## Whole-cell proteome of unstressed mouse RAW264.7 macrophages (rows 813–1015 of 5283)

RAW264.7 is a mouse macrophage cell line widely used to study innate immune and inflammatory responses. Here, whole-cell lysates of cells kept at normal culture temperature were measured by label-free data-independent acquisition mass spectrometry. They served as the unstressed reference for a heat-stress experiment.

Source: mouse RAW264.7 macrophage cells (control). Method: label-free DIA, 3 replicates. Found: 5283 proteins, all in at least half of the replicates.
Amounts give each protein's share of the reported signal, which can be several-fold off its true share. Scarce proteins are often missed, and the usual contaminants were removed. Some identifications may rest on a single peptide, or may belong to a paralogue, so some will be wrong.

{"Symbol": "Grhpr", "Protein id": "Q91Z53", "Name": "Glyoxylate reductase/hydroxypyruvate reductase", "Abundance (ppm)": 170}
{"Symbol": "Gmfb", "Protein id": "Q9CQI3", "Name": "Glia maturation factor beta", "Abundance (ppm)": 170}
{"Symbol": "Bub3", "Protein id": "Q9WVA3", "Name": "Mitotic checkpoint protein BUB3", "Abundance (ppm)": 170}
{"Symbol": "Slc2a1", "Protein id": "P17809", "Name": "Solute carrier family 2, facilitated glucose transporter member 1", "Abundance (ppm)": 170}
{"Symbol": "Arhgap1", "Protein id": "Q5FWK3", "Name": "Rho GTPase-activating protein 1", "Abundance (ppm)": 170}
{"Symbol": "Commd1", "Protein id": "Q8K4M5", "Name": "COMM domain-containing protein 1", "Abundance (ppm)": 170}
{"Symbol": "Cnih4", "Protein id": "Q9CX13", "Name": "Protein cornichon homolog 4", "Abundance (ppm)": 170}
{"Symbol": "Psma2", "Protein id": "P49722", "Name": "Proteasome subunit alpha type-2", "Abundance (ppm)": 170}
{"Symbol": "Uqcrb", "Protein id": "Q9D855", "Name": "Cytochrome b-c1 complex subunit 7", "Abundance (ppm)": 170}
{"Symbol": "Pdcd6ip", "Protein id": "Q9WU78", "Name": "Programmed cell death 6-interacting protein", "Abundance (ppm)": 170}
{"Symbol": "Tmed5", "Protein id": "Q9CXE7", "Name": "Transmembrane emp24 domain-containing protein 5", "Abundance (ppm)": 170}
{"Symbol": "Rrp1", "Protein id": "P56183", "Name": "Ribosomal RNA processing protein 1 homolog A", "Abundance (ppm)": 170}
{"Symbol": "Srrt", "Protein id": "Q99MR6", "Name": "Serrate RNA effector molecule homolog", "Abundance (ppm)": 170}
{"Symbol": "Erap1", "Protein id": "Q9EQH2", "Name": "Endoplasmic reticulum aminopeptidase 1", "Abundance (ppm)": 170}
{"Symbol": "Gcn1", "Protein id": "E9PVA8", "Name": "Stalled ribosome sensor GCN1", "Abundance (ppm)": 170}
{"Symbol": "Timm50", "Protein id": "Q9D880", "Name": "Mitochondrial import inner membrane translocase subunit TIM50", "Abundance (ppm)": 170}
{"Symbol": "Ipo7", "Protein id": "Q9EPL8", "Name": "Importin-7", "Abundance (ppm)": 170}
{"Symbol": "Qars1", "Protein id": "Q8BML9", "Name": "Glutamine--tRNA ligase", "Abundance (ppm)": 170}
{"Symbol": "Prkaca", "Protein id": "P05132", "Name": "cAMP-dependent protein kinase catalytic subunit alpha", "Abundance (ppm)": 170}
{"Symbol": "Tcea1", "Protein id": "P10711", "Name": "Transcription elongation factor A protein 1", "Abundance (ppm)": 170}
{"Symbol": "Fads1", "Protein id": "Q920L1", "Name": "Acyl-CoA (8-3)-desaturase", "Abundance (ppm)": 170}
{"Symbol": "Bzw1", "Protein id": "Q9CQC6", "Name": "eIF5-mimic protein 2", "Abundance (ppm)": 170}
{"Symbol": "Ncf2", "Protein id": "O70145", "Name": "Neutrophil cytosol factor 2", "Abundance (ppm)": 170}
{"Symbol": "Tcerg1", "Protein id": "Q8CGF7", "Name": "Transcription elongation regulator 1", "Abundance (ppm)": 170}
{"Symbol": "Snap29", "Protein id": "Q9ERB0", "Name": "Synaptosomal-associated protein 29", "Abundance (ppm)": 170}
{"Symbol": "H2-D1", "Protein id": "P01900", "Name": "H-2 class I histocompatibility antigen, D-D alpha chain", "Abundance (ppm)": 170}
{"Symbol": "Manf", "Protein id": "Q9CXI5", "Name": "Mesencephalic astrocyte-derived neurotrophic factor", "Abundance (ppm)": 170}
{"Symbol": "Gsdmd", "Protein id": "Q9D8T2", "Name": "Gasdermin-D", "Abundance (ppm)": 170}
{"Symbol": "Tbcd", "Protein id": "Q8BYA0", "Name": "Tubulin-specific chaperone D", "Abundance (ppm)": 170}
{"Symbol": "Skp1", "Protein id": "Q9WTX5", "Name": "S-phase kinase-associated protein 1", "Abundance (ppm)": 170}
{"Symbol": "Ptprc", "Protein id": "P06800", "Name": "Receptor-type tyrosine-protein phosphatase C", "Abundance (ppm)": 170}
{"Symbol": "Acadl", "Protein id": "P51174", "Name": "Long-chain specific acyl-CoA dehydrogenase, mitochondrial", "Abundance (ppm)": 170}
{"Symbol": "Atxn2l", "Protein id": "Q7TQH0", "Name": "Ataxin-2-like protein", "Abundance (ppm)": 170}
{"Symbol": "Nptn", "Protein id": "P97300", "Name": "Neuroplastin", "Abundance (ppm)": 170}
{"Symbol": "Tmem33", "Protein id": "Q9CR67", "Name": "Transmembrane protein 33", "Abundance (ppm)": 170}
{"Symbol": "Sfxn1", "Protein id": "Q99JR1", "Name": "Sideroflexin-1", "Abundance (ppm)": 170}
{"Symbol": "Pld4", "Protein id": "Q8BG07", "Name": "5'-3' exonuclease PLD4", "Abundance (ppm)": 170}
{"Symbol": "Srsf10", "Protein id": "Q9R0U0", "Name": "Serine/arginine-rich splicing factor 10", "Abundance (ppm)": 170}
{"Symbol": "Stmn2", "Protein id": "P55821", "Name": "Stathmin-2", "Abundance (ppm)": 170}
{"Symbol": "Pdhb", "Protein id": "Q9D051", "Name": "Pyruvate dehydrogenase E1 component subunit beta, mitochondrial", "Abundance (ppm)": 170}
{"Symbol": "Hspa13", "Protein id": "Q8BM72", "Name": "Heat shock 70 kDa protein 13", "Abundance (ppm)": 170}
{"Symbol": "Apex1", "Protein id": "P28352", "Name": "DNA repair nuclease/redox regulator APEX1", "Abundance (ppm)": 170}
{"Symbol": "Sf1", "Protein id": "Q64213", "Name": "Splicing factor 1", "Abundance (ppm)": 170}
{"Symbol": "Nans", "Protein id": "Q99J77", "Name": "N-acetylneuraminate-9-phosphate synthase", "Abundance (ppm)": 170}
{"Symbol": "Ppp1r14b", "Protein id": "Q62084", "Name": "Protein phosphatase 1 regulatory subunit 14B", "Abundance (ppm)": 170}
{"Symbol": "Psmd12", "Protein id": "Q9D8W5", "Name": "26S proteasome non-ATPase regulatory subunit 12", "Abundance (ppm)": 170}
{"Symbol": "Gnas", "Protein id": "P63094", "Name": "Guanine nucleotide-binding protein G(s) subunit alpha isoforms short", "Abundance (ppm)": 170}
{"Symbol": "Grn", "Protein id": "P28798", "Name": "Progranulin", "Abundance (ppm)": 170}
{"Symbol": "Kars1", "Protein id": "Q99MN1", "Name": "Lysine--tRNA ligase", "Abundance (ppm)": 170}
{"Symbol": "Pgp", "Protein id": "Q8CHP8", "Name": "Glycerol-3-phosphate phosphatase", "Abundance (ppm)": 170}
{"Symbol": "Eif3k", "Protein id": "Q9DBZ5", "Name": "Eukaryotic translation initiation factor 3 subunit K", "Abundance (ppm)": 170}
{"Symbol": "Ptpru", "Protein id": "B1AUH1", "Name": "Receptor-type tyrosine-protein phosphatase U", "Abundance (ppm)": 170}
{"Symbol": "Pes1", "Protein id": "Q9EQ61", "Name": "Pescadillo homolog", "Abundance (ppm)": 170}
{"Symbol": "Hp1bp3", "Protein id": "Q3TEA8", "Name": "Heterochromatin protein 1-binding protein 3", "Abundance (ppm)": 170}
{"Symbol": "Wipf1", "Protein id": "Q8K1I7", "Name": "WAS/WASL-interacting protein family member 1", "Abundance (ppm)": 170}
{"Symbol": "Ahcyl2", "Protein id": "Q68FL4", "Name": "Putative adenosylhomocysteinase 3", "Abundance (ppm)": 170}
{"Symbol": "Uqcrh", "Protein id": "P99028", "Name": "Cytochrome b-c1 complex subunit 6, mitochondrial", "Abundance (ppm)": 170}
{"Symbol": "Gas7", "Protein id": "Q60780", "Name": "Growth arrest-specific protein 7", "Abundance (ppm)": 170}
{"Symbol": "Matr3", "Protein id": "Q8K310", "Name": "Matrin-3", "Abundance (ppm)": 170}
{"Symbol": "Dut", "Protein id": "Q9CQ43", "Name": "Deoxyuridine 5'-triphosphate nucleotidohydrolase", "Abundance (ppm)": 160}
{"Symbol": "Pafah1b2", "Protein id": "Q61206", "Name": "Platelet-activating factor acetylhydrolase IB subunit alpha2", "Abundance (ppm)": 160}
{"Symbol": "Ewsr1", "Protein id": "Q61545", "Name": "RNA-binding protein EWS", "Abundance (ppm)": 160}
{"Symbol": "Slc6a12", "Protein id": "P31651", "Name": "Sodium- and chloride-dependent betaine transporter", "Abundance (ppm)": 160}
{"Symbol": "Mrto4", "Protein id": "Q9D0I8", "Name": "mRNA turnover protein 4 homolog", "Abundance (ppm)": 160}
{"Symbol": "Nsfl1c", "Protein id": "Q9CZ44", "Name": "NSFL1 cofactor p47", "Abundance (ppm)": 160}
{"Symbol": "Eif4g2", "Protein id": "Q62448", "Name": "Eukaryotic translation initiation factor 4 gamma 2", "Abundance (ppm)": 160}
{"Symbol": "Anxa7", "Protein id": "Q07076", "Name": "Annexin A7", "Abundance (ppm)": 160}
{"Symbol": "Itga4", "Protein id": "Q00651", "Name": "Integrin alpha-4", "Abundance (ppm)": 160}
{"Symbol": "Pygb", "Protein id": "Q8CI94", "Name": "Glycogen phosphorylase, brain form", "Abundance (ppm)": 160}
{"Symbol": "Slc16a3", "Protein id": "P57787", "Name": "Monocarboxylate transporter 4", "Abundance (ppm)": 160}
{"Symbol": "Chrac1", "Protein id": "Q9JKP8", "Name": "Chromatin accessibility complex protein 1", "Abundance (ppm)": 160}
{"Symbol": "Snx3", "Protein id": "O70492", "Name": "Sorting nexin-3", "Abundance (ppm)": 160}
{"Symbol": "Mcm4", "Protein id": "P49717", "Name": "DNA replication licensing factor MCM4", "Abundance (ppm)": 160}
{"Symbol": "Fxr2", "Protein id": "Q9WVR4", "Name": "RNA-binding protein FXR2", "Abundance (ppm)": 160}
{"Symbol": "Slc1a5", "Protein id": "P51912", "Name": "Neutral amino acid transporter B(0)", "Abundance (ppm)": 160}
{"Symbol": "Ap2m1", "Protein id": "P84091", "Name": "AP-2 complex subunit mu", "Abundance (ppm)": 160}
{"Symbol": "Atp5f1e", "Protein id": "P56382", "Name": "ATP synthase F(1) complex subunit epsilon, mitochondrial", "Abundance (ppm)": 160}
{"Symbol": "Naa15", "Protein id": "Q80UM3", "Name": "N-alpha-acetyltransferase 15, NatA auxiliary subunit", "Abundance (ppm)": 160}
{"Symbol": "Tnpo1", "Protein id": "Q8BFY9", "Name": "Transportin-1", "Abundance (ppm)": 160}
{"Symbol": "Khdrbs1", "Protein id": "Q60749", "Name": "KH domain-containing, RNA-binding, signal transduction-associated protein 1", "Abundance (ppm)": 160}
{"Symbol": "Gnl3", "Protein id": "Q8CI11", "Name": "Guanine nucleotide-binding protein-like 3", "Abundance (ppm)": 160}
{"Symbol": "Rab1b", "Protein id": "Q9D1G1", "Name": "Ras-related protein Rab-1B", "Abundance (ppm)": 160}
{"Symbol": "Pdap1", "Protein id": "Q3UHX2", "Name": "28 kDa heat- and acid-stable phosphoprotein", "Abundance (ppm)": 160}
{"Symbol": "Rhog", "Protein id": "P84096", "Name": "Rho-related GTP-binding protein RhoG", "Abundance (ppm)": 160}
{"Symbol": "Atp5if1", "Protein id": "O35143", "Name": "ATPase inhibitor, mitochondrial", "Abundance (ppm)": 160}
{"Symbol": "Scp2", "Protein id": "P32020", "Name": "Sterol carrier protein 2", "Abundance (ppm)": 160}
{"Symbol": "Ghitm", "Protein id": "Q91VC9", "Name": "Growth hormone-inducible transmembrane protein", "Abundance (ppm)": 160}
{"Symbol": "Eif2b5", "Protein id": "Q8CHW4", "Name": "Translation initiation factor eIF2B subunit epsilon", "Abundance (ppm)": 160}
{"Symbol": "Idh3g", "Protein id": "P70404", "Name": "Isocitrate dehydrogenase [NAD] subunit gamma 1, mitochondrial", "Abundance (ppm)": 160}
{"Symbol": "Prkcd", "Protein id": "P28867", "Name": "Protein kinase C delta type", "Abundance (ppm)": 160}
{"Symbol": "Atox1", "Protein id": "O08997", "Name": "Copper transport protein ATOX1", "Abundance (ppm)": 160}
{"Symbol": "Ap2s1", "Protein id": "P62743", "Name": "AP-2 complex subunit sigma", "Abundance (ppm)": 160}
{"Symbol": "Strap", "Protein id": "Q9Z1Z2", "Name": "Serine-threonine kinase receptor-associated protein", "Abundance (ppm)": 160}
{"Symbol": "Ndufs3", "Protein id": "Q9DCT2", "Name": "NADH dehydrogenase [ubiquinone] iron-sulfur protein 3, mitochondrial", "Abundance (ppm)": 160}
{"Symbol": "Sap18", "Protein id": "O55128", "Name": "Histone deacetylase complex subunit SAP18", "Abundance (ppm)": 160}
{"Symbol": "Sorl1", "Protein id": "O88307", "Name": "Sortilin-related receptor", "Abundance (ppm)": 160}
{"Symbol": "Sephs1", "Protein id": "Q8BH69", "Name": "Selenide, water dikinase 1", "Abundance (ppm)": 160}
{"Symbol": "Lamp2", "Protein id": "P17047", "Name": "Lysosome-associated membrane glycoprotein 2", "Abundance (ppm)": 160}
{"Symbol": "Farsb", "Protein id": "Q9WUA2", "Name": "Phenylalanine--tRNA ligase beta subunit", "Abundance (ppm)": 160}
{"Symbol": "Mat2a", "Protein id": "Q3THS6", "Name": "S-adenosylmethionine synthase isoform type-2", "Abundance (ppm)": 160}
{"Symbol": "Arpc5l", "Protein id": "Q9D898", "Name": "Actin-related protein 2/3 complex subunit 5-like protein", "Abundance (ppm)": 160}
{"Symbol": "Stoml2", "Protein id": "Q99JB2", "Name": "Stomatin-like protein 2, mitochondrial", "Abundance (ppm)": 160}
{"Symbol": "Psmd4", "Protein id": "O35226", "Name": "26S proteasome non-ATPase regulatory subunit 4", "Abundance (ppm)": 160}
{"Symbol": "Spcs3", "Protein id": "Q6ZWQ7", "Name": "Signal peptidase complex subunit 3", "Abundance (ppm)": 160}
{"Symbol": "Lrp1", "Protein id": "Q91ZX7", "Name": "Prolow-density lipoprotein receptor-related protein 1", "Abundance (ppm)": 160}
{"Symbol": "Cdv3", "Protein id": "Q4VAA2", "Name": "Protein CDV3", "Abundance (ppm)": 160}
{"Symbol": "Pdcd11", "Protein id": "Q6NS46", "Name": "Protein RRP5 homolog", "Abundance (ppm)": 160}
{"Symbol": "Pak2", "Protein id": "Q8CIN4", "Name": "Serine/threonine-protein kinase PAK 2", "Abundance (ppm)": 160}
{"Symbol": "Uqcrc2", "Protein id": "Q9DB77", "Name": "Cytochrome b-c1 complex subunit 2, mitochondrial", "Abundance (ppm)": 160}
{"Symbol": "Septin7", "Protein id": "O55131", "Name": "Septin-7", "Abundance (ppm)": 160}
{"Symbol": "Ppat", "Protein id": "Q8CIH9", "Name": "Amidophosphoribosyltransferase", "Abundance (ppm)": 160}
{"Symbol": "Rbm28", "Protein id": "Q8CGC6", "Name": "RNA-binding protein 28", "Abundance (ppm)": 160}
{"Symbol": "Ubr4", "Protein id": "A2AN08", "Name": "E3 ubiquitin-protein ligase UBR4", "Abundance (ppm)": 160}
{"Symbol": "Lsm8", "Protein id": "Q6ZWM4", "Name": "U6 snRNA-associated Sm-like protein LSm8", "Abundance (ppm)": 160}
{"Symbol": "Acadm", "Protein id": "P45952", "Name": "Medium-chain specific acyl-CoA dehydrogenase, mitochondrial", "Abundance (ppm)": 150}
{"Symbol": "Psmb5", "Protein id": "O55234", "Name": "Proteasome subunit beta type-5", "Abundance (ppm)": 150}
{"Symbol": "Septin11", "Protein id": "Q8C1B7", "Name": "Septin-11", "Abundance (ppm)": 150}
{"Symbol": "Echs1", "Protein id": "Q8BH95", "Name": "Enoyl-CoA hydratase, mitochondrial", "Abundance (ppm)": 150}
{"Symbol": "Pak3", "Protein id": "Q61036", "Name": "Serine/threonine-protein kinase PAK 3", "Abundance (ppm)": 150}
{"Symbol": "Caprin1", "Protein id": "Q60865", "Name": "Caprin-1", "Abundance (ppm)": 150}
{"Symbol": "Adss2", "Protein id": "P46664", "Name": "Adenylosuccinate synthetase isozyme 2", "Abundance (ppm)": 150}
{"Symbol": "Usp14", "Protein id": "Q9JMA1", "Name": "Ubiquitin carboxyl-terminal hydrolase 14", "Abundance (ppm)": 150}
{"Symbol": "Serpinb6", "Protein id": "Q60854", "Name": "Serpin B6", "Abundance (ppm)": 150}
{"Symbol": "Sdf2l1", "Protein id": "Q9ESP1", "Name": "Stromal cell-derived factor 2-like protein 1", "Abundance (ppm)": 150}
{"Symbol": "Bzw2", "Protein id": "Q91VK1", "Name": "eIF5-mimic protein 1", "Abundance (ppm)": 150}
{"Symbol": "Ube2i", "Protein id": "P63280", "Name": "SUMO-conjugating enzyme UBC9", "Abundance (ppm)": 150}
{"Symbol": "Smc1a", "Protein id": "Q9CU62", "Name": "Structural maintenance of chromosomes protein 1A", "Abundance (ppm)": 150}
{"Symbol": "Txnrd1", "Protein id": "Q9JMH6", "Name": "Thioredoxin reductase 1, cytoplasmic", "Abundance (ppm)": 150}
{"Symbol": "Gar1", "Protein id": "Q9CY66", "Name": "H/ACA ribonucleoprotein complex subunit 1", "Abundance (ppm)": 150}
{"Symbol": "Inpp5d", "Protein id": "Q9ES52", "Name": "Phosphatidylinositol 3,4,5-trisphosphate 5-phosphatase 1", "Abundance (ppm)": 150}
{"Symbol": "Ybx3", "Protein id": "Q9JKB3", "Name": "Y-box-binding protein 3", "Abundance (ppm)": 150}
{"Symbol": "Soat1", "Protein id": "Q61263", "Name": "Sterol O-acyltransferase 1", "Abundance (ppm)": 150}
{"Symbol": "Samhd1", "Protein id": "Q60710", "Name": "Deoxynucleoside triphosphate triphosphohydrolase SAMHD1", "Abundance (ppm)": 150}
{"Symbol": "Pcnp", "Protein id": "Q6P8I4", "Name": "PEST proteolytic signal-containing nuclear protein", "Abundance (ppm)": 150}
{"Symbol": "Celf2", "Protein id": "Q9Z0H4", "Name": "CUGBP Elav-like family member 2", "Abundance (ppm)": 150}
{"Symbol": "Raet1a", "Protein id": "O08602", "Name": "Retinoic acid early-inducible protein 1-alpha", "Abundance (ppm)": 150}
{"Symbol": "Chmp2a", "Protein id": "Q9DB34", "Name": "Charged multivesicular body protein 2a", "Abundance (ppm)": 150}
{"Symbol": "Copg1", "Protein id": "Q9QZE5", "Name": "Coatomer subunit gamma-1", "Abundance (ppm)": 150}
{"Symbol": "Nmral1", "Protein id": "Q8K2T1", "Name": "NmrA-like family domain-containing protein 1", "Abundance (ppm)": 150}
{"Symbol": "Copz1", "Protein id": "P61924", "Name": "Coatomer subunit zeta-1", "Abundance (ppm)": 150}
{"Symbol": "Ddx19a", "Protein id": "Q61655", "Name": "ATP-dependent RNA helicase DDX19A", "Abundance (ppm)": 150}
{"Symbol": "Arl6ip5", "Protein id": "Q8R5J9", "Name": "PRA1 family protein 3", "Abundance (ppm)": 150}
{"Symbol": "Acot13", "Protein id": "Q9CQR4", "Name": "Acyl-coenzyme A thioesterase 13", "Abundance (ppm)": 150}
{"Symbol": "Wars1", "Protein id": "P32921", "Name": "Tryptophan--tRNA ligase, cytoplasmic", "Abundance (ppm)": 150}
{"Symbol": "Vps13c", "Protein id": "Q8BX70", "Name": "Intermembrane lipid transfer protein VPS13C", "Abundance (ppm)": 150}
{"Symbol": "Parp1", "Protein id": "P11103", "Name": "Poly [ADP-ribose] polymerase 1", "Abundance (ppm)": 150}
{"Symbol": "Mthfd2", "Protein id": "P18155", "Name": "Bifunctional methylenetetrahydrofolate dehydrogenase/cyclohydrolase, mitochondrial", "Abundance (ppm)": 150}
{"Symbol": "Mcm5", "Protein id": "P49718", "Name": "DNA replication licensing factor MCM5", "Abundance (ppm)": 150}
{"Symbol": "Ndufv1", "Protein id": "Q91YT0", "Name": "NADH dehydrogenase [ubiquinone] flavoprotein 1, mitochondrial", "Abundance (ppm)": 150}
{"Symbol": "Mri1", "Protein id": "Q9CQT1", "Name": "Methylthioribose-1-phosphate isomerase", "Abundance (ppm)": 150}
{"Symbol": "Nadk", "Protein id": "P58058", "Name": "NAD kinase", "Abundance (ppm)": 150}
{"Symbol": "Ipo9", "Protein id": "Q91YE6", "Name": "Importin-9", "Abundance (ppm)": 150}
{"Symbol": "Stat6", "Protein id": "P52633", "Name": "Signal transducer and transcription activator 6", "Abundance (ppm)": 150}
{"Symbol": "Ehd3", "Protein id": "Q9QXY6", "Name": "EH domain-containing protein 3", "Abundance (ppm)": 150}
{"Symbol": "Septin9", "Protein id": "Q80UG5", "Name": "Septin-9", "Abundance (ppm)": 150}
{"Symbol": "Ftsj3", "Protein id": "Q9DBE9", "Name": "pre-rRNA 2'-O-ribose RNA methyltransferase FTSJ3", "Abundance (ppm)": 150}
{"Symbol": "Hsd17b10", "Protein id": "O08756", "Name": "3-hydroxyacyl-CoA dehydrogenase type-2", "Abundance (ppm)": 150}
{"Symbol": "Smc2", "Protein id": "Q8CG48", "Name": "Structural maintenance of chromosomes protein 2", "Abundance (ppm)": 150}
{"Symbol": "Ctbp1", "Protein id": "O88712", "Name": "C-terminal-binding protein 1", "Abundance (ppm)": 150}
{"Symbol": "Prpf31", "Protein id": "Q8CCF0", "Name": "U4/U6 small nuclear ribonucleoprotein Prp31", "Abundance (ppm)": 150}
{"Symbol": "Btf3", "Protein id": "Q64152", "Name": "Transcription factor BTF3", "Abundance (ppm)": 150}
{"Symbol": "Mcm7", "Protein id": "Q61881", "Name": "DNA replication licensing factor MCM7", "Abundance (ppm)": 150}
{"Symbol": "Ifna13", "Protein id": "Q80SU4", "Name": "Interferon alpha-13", "Abundance (ppm)": 150}
{"Symbol": "Hspa4l", "Protein id": "P48722", "Name": "Heat shock 70 kDa protein 4L", "Abundance (ppm)": 150}
{"Symbol": "Psmd7", "Protein id": "P26516", "Name": "26S proteasome non-ATPase regulatory subunit 7", "Abundance (ppm)": 150}
{"Symbol": "Stx7", "Protein id": "O70439", "Name": "Syntaxin-7", "Abundance (ppm)": 150}
{"Symbol": "Igf2r", "Protein id": "Q07113", "Name": "Cation-independent mannose-6-phosphate receptor", "Abundance (ppm)": 150}
{"Symbol": "Rnpep", "Protein id": "Q8VCT3", "Name": "Aminopeptidase B", "Abundance (ppm)": 150}
{"Symbol": "Atp2b1", "Protein id": "G5E829", "Name": "Plasma membrane calcium-transporting ATPase 1", "Abundance (ppm)": 150}
{"Symbol": "Yy1", "Protein id": "Q00899", "Name": "Transcriptional repressor protein YY1", "Abundance (ppm)": 150}
{"Symbol": "Akr1b8", "Protein id": "P45377", "Name": "Aldose reductase-related protein 2", "Abundance (ppm)": 150}
{"Symbol": "Sumo2", "Protein id": "P61957", "Name": "Small ubiquitin-related modifier 2", "Abundance (ppm)": 150}
{"Symbol": "Hist1h2af", "Protein id": "Q8CGP5", "Name": "Histone H2A type 1-F", "Abundance (ppm)": 150}
{"Symbol": "Niban2", "Protein id": "Q8R1F1", "Name": "Protein Niban 2", "Abundance (ppm)": 150}
{"Symbol": "Ppm1g", "Protein id": "Q61074", "Name": "Protein phosphatase 1G", "Abundance (ppm)": 150}
{"Symbol": "Bola2", "Protein id": "Q8BGS2", "Name": "BolA-like protein 2", "Abundance (ppm)": 150}
{"Symbol": "Nudcd2", "Protein id": "Q9CQ48", "Name": "NudC domain-containing protein 2", "Abundance (ppm)": 150}
{"Symbol": "Csnk2a1", "Protein id": "Q60737", "Name": "Casein kinase II subunit alpha", "Abundance (ppm)": 150}
{"Symbol": "Prkar1a", "Protein id": "Q9DBC7", "Name": "cAMP-dependent protein kinase type I-alpha regulatory subunit", "Abundance (ppm)": 150}
{"Symbol": "Gtf2a1", "Protein id": "Q99PM3", "Name": "Transcription initiation factor IIA subunit 1", "Abundance (ppm)": 150}
{"Symbol": "Lsm3", "Protein id": "P62311", "Name": "U6 snRNA-associated Sm-like protein LSm3", "Abundance (ppm)": 150}
{"Symbol": "Trmt112", "Protein id": "Q9DCG9", "Name": "Multifunctional methyltransferase subunit TRM112-like protein", "Abundance (ppm)": 150}
{"Symbol": "Bysl", "Protein id": "O54825", "Name": "Bystin", "Abundance (ppm)": 140}
{"Symbol": "Cyfip1", "Protein id": "Q7TMB8", "Name": "Cytoplasmic FMR1-interacting protein 1", "Abundance (ppm)": 140}
{"Symbol": "Myef2", "Protein id": "Q8C854", "Name": "Myelin expression factor 2", "Abundance (ppm)": 140}
{"Symbol": "Abcf2", "Protein id": "Q99LE6", "Name": "ATP-binding cassette sub-family F member 2", "Abundance (ppm)": 140}
{"Symbol": "Pmpca", "Protein id": "Q9DC61", "Name": "Mitochondrial-processing peptidase subunit alpha", "Abundance (ppm)": 140}
{"Symbol": "Pafah1b3", "Protein id": "Q61205", "Name": "Platelet-activating factor acetylhydrolase IB subunit alpha1", "Abundance (ppm)": 140}
{"Symbol": "Ints8", "Protein id": "Q80V86", "Name": "Integrator complex subunit 8", "Abundance (ppm)": 140}
{"Symbol": "Cbr1", "Protein id": "P48758", "Name": "Carbonyl reductase [NADPH] 1", "Abundance (ppm)": 140}
{"Symbol": "Oxsr1", "Protein id": "Q6P9R2", "Name": "Serine/threonine-protein kinase OSR1", "Abundance (ppm)": 140}
{"Symbol": "Rtn3", "Protein id": "Q9ES97", "Name": "Reticulon-3", "Abundance (ppm)": 140}
{"Symbol": "Fmnl1", "Protein id": "Q9JL26", "Name": "Formin-like protein 1", "Abundance (ppm)": 140}
{"Symbol": "Mtch2", "Protein id": "Q791V5", "Name": "Mitochondrial carrier homolog 2", "Abundance (ppm)": 140}
{"Symbol": "Tm9sf3", "Protein id": "Q9ET30", "Name": "Transmembrane 9 superfamily member 3", "Abundance (ppm)": 140}
{"Symbol": "Arhgef1", "Protein id": "Q61210", "Name": "Rho guanine nucleotide exchange factor 1", "Abundance (ppm)": 140}
{"Symbol": "Snrnp40", "Protein id": "Q6PE01", "Name": "U5 small nuclear ribonucleoprotein 40 kDa protein", "Abundance (ppm)": 140}
{"Symbol": "Exosc8", "Protein id": "Q9D753", "Name": "Exosome complex component RRP43", "Abundance (ppm)": 140}
{"Symbol": "Lap3", "Protein id": "Q9CPY7", "Name": "Cytosol aminopeptidase", "Abundance (ppm)": 140}
{"Symbol": "Otub1", "Protein id": "Q7TQI3", "Name": "Ubiquitin thioesterase OTUB1", "Abundance (ppm)": 140}
{"Symbol": "Acin1", "Protein id": "Q9JIX8", "Name": "Apoptotic chromatin condensation inducer in the nucleus", "Abundance (ppm)": 140}
{"Symbol": "Lnpep", "Protein id": "Q8C129", "Name": "Leucyl-cystinyl aminopeptidase", "Abundance (ppm)": 140}
{"Symbol": "Ppp1cb", "Protein id": "P62141", "Name": "Serine/threonine-protein phosphatase PP1-beta catalytic subunit", "Abundance (ppm)": 140}